Detergent-soluble fraction of human H9 embryonic stem cells (1 to 233 of 6548)

Human H9 embryonic stem cells were lysed in a mild NP-40 buffer, homogenized, freeze-thawed and centrifuged. The soluble supernatant was analysed by label-free DIA mass spectrometry. It is the counterpart to a chromatin-rich insoluble pellet prepared from the same lysate.

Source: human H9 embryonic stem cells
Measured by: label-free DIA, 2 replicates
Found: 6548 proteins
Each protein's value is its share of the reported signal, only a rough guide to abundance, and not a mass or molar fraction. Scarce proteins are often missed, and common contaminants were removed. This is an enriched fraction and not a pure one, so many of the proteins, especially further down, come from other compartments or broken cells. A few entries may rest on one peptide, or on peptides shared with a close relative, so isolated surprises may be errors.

rank	gene name	protein name	amount (%)	usual location
1	GAPDH	Glyceraldehyde-3-phosphate dehydrogenase	2	cytoplasm and cytosol
2	ACTB	Actin, cytoplasmic 1	1.6	cytoplasm and cytoskeleton
3	HSP90AA1	Heat shock protein HSP 90-alpha	1.4	nucleus and cytoplasm
4	TUBB3	Tubulin beta-3 chain	1.4	cytoplasm and cytoskeleton
5	EEF1A1	Elongation factor 1-alpha 1	1.2	cytoplasm and nucleus
6	TUBB6	Tubulin beta-6 chain	1	cytoplasm and cytoskeleton
7	NPM1	Nucleophosmin	0.93	nucleus and nucleolus
8	PPIA	Peptidyl-prolyl cis-trans isomerase A	0.87	cytoplasm and secreted
9	HSPA8	Heat shock cognate 71 kDa protein	0.78	cytoplasm and melanosome
10	HSP90AB1	Heat shock protein HSP 90-beta	0.72	cytoplasm and melanosome
11	EEF1A2	Elongation factor 1-alpha 2	0.69	endoplasmic reticulum
12	HSPD1	60 kDa heat shock protein, mitochondrial	0.63	mitochondrion
13	ENO1	Alpha-enolase	0.62	cytoplasm and cell membrane
14	LDHB	L-lactate dehydrogenase B chain	0.6	cytoplasm and mitochondrion
15	RPLP1	Large ribosomal subunit protein P1	0.52	
16	HSPE1	10 kDa heat shock protein, mitochondrial	0.51	mitochondrion
17	TUBB4B	Tubulin beta-4B chain	0.5	cytoplasm and cytoskeleton
18	TUBA4A	Tubulin alpha-4A chain	0.44	cytoplasm and cytoskeleton
19	RPS27A	Ubiquitin-ribosomal protein eS31 fusion protein	0.44	cytoplasm and nucleus
20	RPLP2	Large ribosomal subunit protein P2	0.43	
21	NCL	Nucleolin	0.42	nucleus and nucleolus
22	HNRNPA1	Heterogeneous nuclear ribonucleoprotein A1	0.41	nucleus and cytoplasm
23	RPS5	Small ribosomal subunit protein uS7	0.41	cytoplasm and nucleus
24	HSPA5	Endoplasmic reticulum chaperone BiP	0.4	endoplasmic reticulum and melanosome
25	HSP90B1	Endoplasmin	0.4	endoplasmic reticulum and sarcoplasmic reticulum lumen
26	PDIA3	Protein disulfide-isomerase A3	0.38	endoplasmic reticulum and melanosome
27	PRDX1	Peroxiredoxin-1	0.38	cytoplasm and melanosome
28	MIF	Macrophage migration inhibitory factor	0.38	secreted and cytoplasm
29	PFN1	Profilin-1	0.37	cytoplasm and cytoskeleton
30	HNRNPU	Heterogeneous nuclear ribonucleoprotein U	0.35	nucleus and chromosome
31	TUBB	Tubulin beta chain	0.35	cytoplasm and cytoskeleton
32	HNRNPC	Heterogeneous nuclear ribonucleoproteins C1/C2	0.34	nucleus
33	RPSA	Small ribosomal subunit protein uS2	0.33	cell membrane and cytoplasm
34	GSTP1	Glutathione S-transferase P	0.33	cytoplasm and mitochondrion
35	RPL18	Large ribosomal subunit protein eL18	0.32	cytoplasm and cytosol
36	ATP5F1B	ATP synthase F(1) complex subunit beta, mitochondrial	0.31	mitochondrion
37	EIF4A1	Eukaryotic initiation factor 4A-I	0.29	cytoplasm and perinuclear region
38	PGAM1	Phosphoglycerate mutase 1	0.29	
39	TPM4	Tropomyosin alpha-4 chain	0.29	cytoplasm and cytoskeleton
40	RPS2	Small ribosomal subunit protein uS5	0.28	cytoplasm and nucleus
41	RPS8	Small ribosomal subunit protein eS8	0.28	cytoplasm and membrane
42	HSPA9	Stress-70 protein, mitochondrial	0.28	mitochondrion and nucleus
43	ALDOA	Fructose-bisphosphate aldolase A	0.28	cytoplasm and myofibril
44	RPL6	Large ribosomal subunit protein eL6	0.28	cytoplasm and cytosol
45	SERPINH1	Serpin H1	0.28	endoplasmic reticulum
46	RPL23A	Large ribosomal subunit protein uL23	0.27	cytoplasm and nucleus
47	MDH2	Malate dehydrogenase, mitochondrial	0.26	mitochondrion
48	RPS18	Small ribosomal subunit protein uS13	0.25	cytoplasm
49	EEF2	Elongation factor 2	0.25	cytoplasm and nucleus
50	ATP5F1A	ATP synthase F(1) complex subunit alpha, mitochondrial	0.25	mitochondrion and cell membrane
51	RPS3	Small ribosomal subunit protein uS3	0.25	cytoplasm and nucleus
52	TPI1	Triosephosphate isomerase	0.24	cytoplasm
53	HNRNPA2B1	Heterogeneous nuclear ribonucleoproteins A2/B1	0.24	nucleus and nucleoplasm
54	RPS19	Small ribosomal subunit protein eS19	0.24	cytoplasm and nucleus
55	HNRNPK	Heterogeneous nuclear ribonucleoprotein K	0.24	cytoplasm and nucleus
56	RPL4	Large ribosomal subunit protein uL4	0.23	cytoplasm
57	SLC25A5	ADP/ATP translocase 2	0.23	mitochondrion and membrane
58	HNRNPD	Heterogeneous nuclear ribonucleoprotein D0	0.23	nucleus and cytoplasm
59	RAN	GTP-binding nuclear protein Ran	0.23	nucleus and cytoplasm
60	NME1	Nucleoside diphosphate kinase A	0.22	cytoplasm and nucleus
61	RPL29	Large ribosomal subunit protein eL29	0.22	cytoplasm
62	RPS3A	Small ribosomal subunit protein eS1	0.22	cytoplasm and nucleus
63	HSD17B4	Peroxisomal multifunctional enzyme type 2	0.22	peroxisome
64	RPL24	Large ribosomal subunit protein eL24	0.22	cytoplasm
65	RPS9	Small ribosomal subunit protein uS4	0.21	cytoplasm and nucleus
66	SET	Protein SET	0.21	cytoplasm and cytosol
67	PKM	Pyruvate kinase PKM	0.21	cytoplasm and nucleus
68	RPS15A	Small ribosomal subunit protein uS8	0.2	cytoplasm and nucleus
69	SLC25A3	Solute carrier family 25 member 3	0.2	mitochondrion
70	RPL26	Large ribosomal subunit protein uL24	0.19	cytoplasm
71	TUBB2A	Tubulin beta-2A chain	0.18	cytoplasm and cytoskeleton
72	RPL7	Large ribosomal subunit protein uL30	0.18	cytoplasm
73	RPL27	Large ribosomal subunit protein eL27	0.18	cytoplasm and cytosol
74	PCBP1	Poly(rC)-binding protein 1	0.18	nucleus and cytoplasm
75	RPL15	Large ribosomal subunit protein eL15	0.18	cytoplasm
76	HMGB1	High mobility group protein B1	0.18	nucleus and chromosome
77	EIF4A3	Eukaryotic initiation factor 4A-III	0.18	nucleus and cytoplasm
78	RPL14	Large ribosomal subunit protein eL14	0.18	cytoplasm
79	TRIM28	Transcription intermediary factor 1-beta	0.18	nucleus
80	RPS20	Small ribosomal subunit protein uS10	0.18	cytoplasm
81	PTGES3	Prostaglandin E synthase 3	0.18	cytoplasm
82	RPS25	Small ribosomal subunit protein eS25	0.17	cytoplasm
83	CANX	Calnexin	0.17	endoplasmic reticulum and mitochondrion
84	YWHAE	14-3-3 protein epsilon	0.17	nucleus and cytoplasm
85	MDH1	Malate dehydrogenase, cytoplasmic	0.17	cytoplasm and cytosol
86	RPL7A	Large ribosomal subunit protein eL8	0.17	cytoplasm
87	RPS4X	Small ribosomal subunit protein eS4, X isoform	0.17	cytoplasm and nucleus
88	H4C1	Histone H4	0.17	nucleus and chromosome
89	RPL11	Large ribosomal subunit protein uL5	0.17	nucleus and nucleolus
90	LIN28A	Protein lin-28 homolog A	0.17	cytoplasm and rough endoplasmic reticulum
91	PGK1	Phosphoglycerate kinase 1	0.17	cytoplasm and cytosol
92	RPL13A	Large ribosomal subunit protein uL13	0.17	cytoplasm
93	DDX5	Probable ATP-dependent RNA helicase DDX5	0.16	nucleus and nucleolus
94	RPS12	Small ribosomal subunit protein eS12	0.16	cytoplasm and nucleus
95	SRSF3	Serine/arginine-rich splicing factor 3	0.16	nucleus and cytoplasm
96	PDIA6	Protein disulfide-isomerase A6	0.16	endoplasmic reticulum and cell membrane
97	FASN	Fatty acid synthase	0.16	cytoplasm and melanosome
98	RPL13	Large ribosomal subunit protein eL13	0.16	cytoplasm
99	PPIB	Peptidyl-prolyl cis-trans isomerase B	0.16	virion and endoplasmic reticulum
100	AHCY	Adenosylhomocysteinase	0.16	cytoplasm and melanosome
101	RPS6	Small ribosomal subunit protein eS6	0.16	cytoplasm and nucleus
102	KPNA2	Importin subunit alpha-1	0.16	cytoplasm and nucleus
103	H1-4	Histone H1.4	0.15	nucleus and chromosome
104	RPL8	Large ribosomal subunit protein uL2	0.15	cytoplasm
105	RPS16	Small ribosomal subunit protein uS9	0.15	cytoplasm and nucleus
106	CFL1	Cofilin-1	0.15	nucleus and cytoplasm
107	NAP1L1	Nucleosome assembly protein 1-like 1	0.15	nucleus and melanosome
108	SUMO2	Small ubiquitin-related modifier 2	0.15	nucleus and pml body
109	CKB	Creatine kinase B-type	0.15	cytoplasm and cytosol
110	LDHA	L-lactate dehydrogenase A chain	0.14	cytoplasm
111	UCHL1	Ubiquitin carboxyl-terminal hydrolase isozyme L1	0.14	cytoplasm and endoplasmic reticulum
112	FLNA	Filamin-A	0.14	cytoplasm and cell cortex
113	YWHAZ	14-3-3 protein zeta/delta	0.14	cytoplasm and melanosome
114	EEF1B2	Elongation factor 1-beta	0.14	
115	CLDN6	Claudin-6	0.14	cell junction and tight junction
116	CALM1/CALM2/CALM3	Calmodulin-1	0.14	cytoplasm and cytoskeleton
117	RPS14	Small ribosomal subunit protein uS11	0.14	cytoplasm and nucleus
118	TKT	Transketolase	0.14	
119	RPL9	Large ribosomal subunit protein uL6	0.14	cytoplasm
120	FUS	RNA-binding protein FUS	0.14	nucleus
121	FAU	Ubiquitin-like FUBI-ribosomal protein eS30 fusion protein	0.14	cytoplasm and nucleus
122	CCT8	T-complex protein 1 subunit theta	0.14	cytoplasm and cytoskeleton
123	PAICS	Bifunctional phosphoribosylaminoimidazole carboxylase/phosphoribosylaminoimidazole succinocarboxamide synthetase	0.13	
124	RPLP0	Large ribosomal subunit protein uL10	0.13	nucleus and cytoplasm
125	HNRNPL	Heterogeneous nuclear ribonucleoprotein L	0.13	nucleus and nucleoplasm
126	YBX1	Y-box-binding protein 1	0.13	cytoplasm and nucleus
127	IGF2BP1	Insulin-like growth factor 2 mRNA-binding protein 1	0.13	nucleus and cytoplasm
128	TMSB4X	Thymosin beta-4	0.13	cytoplasm and cytoskeleton
129	BSG	Basigin	0.13	melanosome and cell membrane
130	HNRNPH1	Heterogeneous nuclear ribonucleoprotein H	0.13	nucleus and nucleoplasm
131	CNN2	Calponin-2	0.13	
132	STMN1	Stathmin	0.13	cytoplasm and cytoskeleton
133	CCT3	T-complex protein 1 subunit gamma	0.13	cytoplasm
134	HSPA4	Heat shock 70 kDa protein 4	0.13	cytoplasm
135	ERP29	Endoplasmic reticulum resident protein 29	0.13	endoplasmic reticulum and melanosome
136	PABPC4	Polyadenylate-binding protein 4	0.13	cytoplasm
137	PRKCSH	Glucosidase 2 subunit beta	0.13	endoplasmic reticulum
138	KRT8	Keratin, type II cytoskeletal 8	0.12	cytoplasm and nucleus
139	H1-5	Histone H1.5	0.12	nucleus and chromosome
140	RPL5	Large ribosomal subunit protein uL18	0.12	cytoplasm and nucleus
141	RPL10A	Large ribosomal subunit protein uL1	0.12	cytoplasm
142	RPL3	Large ribosomal subunit protein uL3	0.12	nucleus and nucleolus
143	HNRNPM	Heterogeneous nuclear ribonucleoprotein M	0.12	nucleus and nucleolus
144	MYL6	Myosin light polypeptide 6	0.12	
145	VDAC1	Non-selective voltage-gated ion channel VDAC1	0.12	mitochondrion and cell membrane
146	TUFM	Elongation factor Tu, mitochondrial	0.12	mitochondrion
147	CALR	Calreticulin	0.12	endoplasmic reticulum and cytoplasm
148	MARCKSL1	MARCKS-related protein	0.12	cytoplasm and cytoskeleton
149	RPS11	Small ribosomal subunit protein uS17	0.12	cytoplasm and nucleus
150	EEF1G	Elongation factor 1-gamma	0.11	
151	P4HB	Protein disulfide-isomerase	0.11	endoplasmic reticulum and melanosome
152	RPS13	Small ribosomal subunit protein uS15	0.11	cytoplasm and nucleus
153	PGRMC1	Membrane-associated progesterone receptor component 1	0.11	microsome membrane and smooth endoplasmic reticulum membrane
154	TUBB2B	Tubulin beta-2B chain	0.11	cytoplasm and cytoskeleton
155	EZR	Ezrin	0.11	apical cell membrane and cell projection
156	PCBP2	Poly(rC)-binding protein 2	0.11	nucleus and cytoplasm
157	ANXA5	Annexin A5	0.11	
158	C1QBP	Complement component 1 Q subcomponent-binding protein, mitochondrial	0.11	mitochondrion and nucleus
159	RPL17	Large ribosomal subunit protein uL22	0.11	cytoplasm
160	STIP1	Stress-induced-phosphoprotein 1	0.11	cytoplasm and nucleus
161	UGP2	UTP--glucose-1-phosphate uridylyltransferase	0.11	cytoplasm
162	GANAB	Neutral alpha-glucosidase AB	0.11	endoplasmic reticulum and Golgi
163	RPS26	Small ribosomal subunit protein eS26	0.11	cytoplasm and cytosol
164	RPL35A	Large ribosomal subunit protein eL33	0.11	cytoplasm
165	RACK1	Small ribosomal subunit protein RACK1	0.11	cell membrane and cytoplasm
166	RPL12	Large ribosomal subunit protein uL11	0.11	cytoplasm
167	KPNB1	Importin subunit beta-1	0.11	cytoplasm and nucleus
168	SRSF4	Serine/arginine-rich splicing factor 4	0.11	nucleus
169	RPL19	Large ribosomal subunit protein eL19	0.11	cytoplasm
170	PSAP	Prosaposin	0.11	lysosome and secreted
171	COX5A	Cytochrome c oxidase subunit 5A, mitochondrial	0.11	mitochondrion
172	MARCKS	Myristoylated alanine-rich C-kinase substrate	0.11	cell membrane and cytoplasm
173	PHB1	Prohibitin 1	0.1	mitochondrion and nucleus
174	NME2	Nucleoside diphosphate kinase B	0.1	cytoplasm and cell projection
175	CCT2	T-complex protein 1 subunit beta	0.1	cytoplasm
176	RPS17	Small ribosomal subunit protein eS17	0.1	cytoplasm and nucleus
177	RPL30	Large ribosomal subunit protein eL30	0.1	cytoplasm
178	YWHAG	14-3-3 protein gamma	0.1	cytoplasm and cytosol
179	RPS27	Small ribosomal subunit protein eS27	0.1	cytoplasm and nucleus
180	TXN	Thioredoxin	0.1	nucleus and cytoplasm
181	PODXL	Podocalyxin	0.1	apical cell membrane and cell projection
182	MSN	Moesin	0.1	cell membrane and cytoplasm
183	ILF3	Interleukin enhancer-binding factor 3	0.1	nucleus and nucleolus
184	FABP5	Fatty acid-binding protein 5	0.1	cytoplasm and nucleus
185	SNRPE	Small nuclear ribonucleoprotein E	0.1	cytoplasm and cytosol
186	NASP	Nuclear autoantigenic sperm protein	0.099	cytoplasm and nucleus
187	SFPQ	Splicing factor, proline- and glutamine-rich	0.099	nucleus and cytoplasm
188	RPL23	Large ribosomal subunit protein uL14	0.098	cytoplasm
189	ATP1A1	Sodium/potassium-transporting ATPase subunit alpha-1	0.097	cell membrane and basolateral cell membrane
190	CLTC	Clathrin heavy chain 1	0.097	cytoplasmic vesicle membrane and membrane
191	PHGDH	D-3-phosphoglycerate dehydrogenase	0.097	
192	IDH1	Isocitrate dehydrogenase [NADP] cytoplasmic	0.095	cytoplasm and cytosol
193	SRSF7	Serine/arginine-rich splicing factor 7	0.095	nucleus and cytoplasm
194	DDX39B	Spliceosome RNA helicase DDX39B	0.094	nucleus and cytoplasm
195	L1TD1	LINE-1 type transposase domain-containing protein 1	0.094	
196	RPS28	Small ribosomal subunit protein eS28	0.094	cytoplasm and cytosol
197	DDOST	Dolichyl-diphosphooligosaccharide--protein glycosyltransferase 48 kDa subunit	0.094	endoplasmic reticulum
198	RPS21	Small ribosomal subunit protein eS21	0.093	cytoplasm and cytosol
199	PGD	6-phosphogluconate dehydrogenase, decarboxylating	0.093	cytoplasm
200	XPNPEP3	Xaa-Pro aminopeptidase 3	0.093	mitochondrion and cytoplasm
201	RPS7	Small ribosomal subunit protein eS7	0.092	cytoplasm and cytoskeleton
202	PABPC1	Polyadenylate-binding protein 1	0.092	cytoplasm and stress granule
203	SYNCRIP	Heterogeneous nuclear ribonucleoprotein Q	0.092	cytoplasm and microsome
204	TPM1	Tropomyosin alpha-1 chain	0.092	cytoplasm and cytoskeleton
205	RPL36	Large ribosomal subunit protein eL36	0.092	cytoplasm and cytosol
206	RPL10	Large ribosomal subunit protein uL16	0.091	cytoplasm
207	RPS15	Small ribosomal subunit protein uS19	0.091	cytoplasm
208	TPM3	Tropomyosin alpha-3 chain	0.09	cytoplasm and cytoskeleton
209	RANBP1	Ran-specific GTPase-activating protein	0.09	
210	PCNA	Proliferating cell nuclear antigen	0.09	nucleus
211	PHB2	Prohibitin-2	0.09	mitochondrion and cytoplasm
212	EIF4A2	Eukaryotic initiation factor 4A-II	0.09	
213	PEBP1	Phosphatidylethanolamine-binding protein 1	0.089	cytoplasm
214	CCT4	T-complex protein 1 subunit delta	0.089	cytoplasm and melanosome
215	RPS10	Small ribosomal subunit protein eS10	0.089	cytoplasm and nucleus
216	DDX46	Probable ATP-dependent RNA helicase DDX46	0.089	nucleus and cajal body
217	NACA	Nascent polypeptide-associated complex subunit alpha, muscle-specific form	0.089	cytoplasm and nucleus
218	DHX9	ATP-dependent RNA helicase A	0.089	nucleus and nucleoplasm
219	MT-CO2	Cytochrome c oxidase subunit 2	0.088	mitochondrion
220	UBA1	Ubiquitin-like modifier-activating enzyme 1	0.088	cytoplasm and mitochondrion
221	RTN4	Reticulon-4	0.088	endoplasmic reticulum and cell membrane
222	COX4I1	Cytochrome c oxidase subunit 4 isoform 1, mitochondrial	0.088	mitochondrion
223	PARK7	Parkinson disease protein 7	0.087	cell membrane and cytoplasm
224	PRDX6	Peroxiredoxin-6	0.086	cytoplasm and lysosome
225	PRDX3	Thioredoxin-dependent peroxide reductase, mitochondrial	0.086	mitochondrion and cytoplasm
226	TRAP1	Heat shock protein 75 kDa, mitochondrial	0.086	mitochondrion
227	SLC3A2	Amino acid transporter heavy chain SLC3A2	0.086	apical cell membrane and cell membrane
228	PDIA4	Protein disulfide-isomerase A4	0.085	endoplasmic reticulum and melanosome
229	RPL31	Large ribosomal subunit protein eL31	0.085	cytoplasm
230	YWHAQ	14-3-3 protein theta	0.085	cytoplasm
231	LRPPRC	Leucine-rich PPR motif-containing protein, mitochondrial	0.085	mitochondrion and nucleus
232	UBE2N	Ubiquitin-conjugating enzyme E2 N	0.084	nucleus and cytoplasm
233	VDAC2	Non-selective voltage-gated ion channel VDAC2	0.084	mitochondrion and membrane

Glycolytic enzymes (GAPDH, ENO1, LDHB, PGAM1, ALDOA), HSP90 and HSP70 chaperones, translation factors and ribosomal proteins lead the list. Mitochondrial proteins such as HSPD1, HSPE1 and ATP5F1B and ER chaperones such as HSPA5 and HSP90B1 are also abundant, so this crude fraction mixes cytosol with solubilized organelles. The replicates are technical repeats from a single cell line, not independent biological samples.